## CCR4-NOT transcription complex subunit 3, isoform A (Not3), Drosophila melanogaster

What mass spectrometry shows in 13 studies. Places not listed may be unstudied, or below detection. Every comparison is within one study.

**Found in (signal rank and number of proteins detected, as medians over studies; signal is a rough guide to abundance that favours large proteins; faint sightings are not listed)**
* S2R+ cells [no. 1100 of 4200 (1 study)]
* testis [no. 2200 of 5700 (1 study)]
* head [no. 2700 of 5800 (2 studies, 2500 to 3000)]
* prepupa [no. 4100 of 6900 (1 study)]

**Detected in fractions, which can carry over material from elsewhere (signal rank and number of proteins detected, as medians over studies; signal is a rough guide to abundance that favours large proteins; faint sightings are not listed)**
* S2 cells, lipid droplets [no. 770 of 4100 (1 study)]
* embryo, nucleus [no. 830 of 3600 (1 study)]
* L2-4 cells, final pellet [no. 880 of 3300 (1 study)]
* L2-4 cells, soluble nuclear extract [no. 1000 of 3800 (1 study)]

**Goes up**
* salm knockdown vs wild type [indirect flight muscles of adult Drosophila melanogaster]: 2.4× (n=2)

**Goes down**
* P. entomophila infection (16 h) vs uninfected [dissected guts of adult female Drosophila melanogaster]: 1.7× (n=5)

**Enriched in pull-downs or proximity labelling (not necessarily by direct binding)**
* Hrp48-GFP pull-down vs GFP alone [anti-GFP pull-downs from ovaries of transgenic Drosophila melanogaster flies]: 6.3× (n=3)
* UV crosslinked vs non-crosslinked [oligo-dT polyA+ RNA pull-downs from Drosophila S2 cells]: 5.8× (n=3)
* MIM-Emerald pull-down vs yw control pull-down [anti-GFP pull-downs from salivary glands of third instar Drosophila melanogaster larvae]: 4.3× (n=4)